# Sus scrofa TNXB, Tenascin XB

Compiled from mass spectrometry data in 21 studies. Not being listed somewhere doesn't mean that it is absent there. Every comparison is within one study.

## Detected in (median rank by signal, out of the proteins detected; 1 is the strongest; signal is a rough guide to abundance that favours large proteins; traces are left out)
- breast | rank 26 of 2200 (1 study)
- small intestine submucosa | rank 25 of 1300 (1 study)
- artery | rank 38 of 2100 (1 study)
- endometrium | rank 170 of 5100 (1 study)
- longissimus dorsi muscle | rank 530 of 5100 (1 study)
- blood plasma | rank 290 of 1000 (1 study)
- granulosa cells | rank 600 of 3100 (1 study)
- skeletal muscle | rank 620 of 3000 (1 study)
- vocal fold | rank 450 of 1600 (1 study)
- heart | rank 710 of 2400 (1 study)
- heart | rank 590 of 1400 (1 study)
- fermented sausage (Sus scrofa with Lactococcus lactis) | rank 780 of 1900 (1 study)
- heart left ventricle | rank 1200 of 3500 (1 study)
- lung | rank 1900 of 6100 (1 study)
- lung | rank 1300 of 2800 (2 studies, 570 to 2000)
- lung lower lobe | rank 1600 of 3200 (1 study)
- pancreas | rank 2600 of 6500 (2 studies, 2100 to 3100)
- lung upper lobe | rank 2000 of 2900 (1 study)
- liver | rank 3400 of 5600 (1 study)
- anterior pituitary cells | rank 3900 of 6400 (1 study)

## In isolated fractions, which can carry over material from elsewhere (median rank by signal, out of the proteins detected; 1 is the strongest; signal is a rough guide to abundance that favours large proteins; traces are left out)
- artery, decellularized extracellular matrix | rank 21 of 2400 (1 study)
- breast, decellularized extracellular matrix | rank 59 of 1300 (1 study)
- heart, extracellular matrix | rank 85 of 530 (1 study)
- small intestine, decellularized extracellular matrix | rank 56 of 220 (1 study)

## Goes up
- Duchenne muscular dystrophy model (DMD exon 52 deletion) vs wild type, in skeletal muscle (tibialis cranialis) of 3.5-month-old pigs: 2x (n=3)

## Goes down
- 6 months vs 0 months old, large-body Lijiang pigs, in longissimus dorsi muscle of large-body Lijiang pigs: 3x (n=3)
- 6 months vs 0 months old, small-body Lijiang pigs, in longissimus dorsi muscle of small-body Lijiang pigs: 2.5x (n=3)